ROHU_029126 – Collagen alpha-2(IV) chain-like protein, Labeo rohita [A0A498LX83]

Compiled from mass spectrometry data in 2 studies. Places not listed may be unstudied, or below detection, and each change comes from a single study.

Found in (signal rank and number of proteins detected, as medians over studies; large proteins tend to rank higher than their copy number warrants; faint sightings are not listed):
- kidney (Labeo rohita with Edwardsiella tarda): no. 260 of 660 (1 study)
- kidney: no. 350 of 820 (1 study)
- intestine: no. 570 of 2000 (1 study)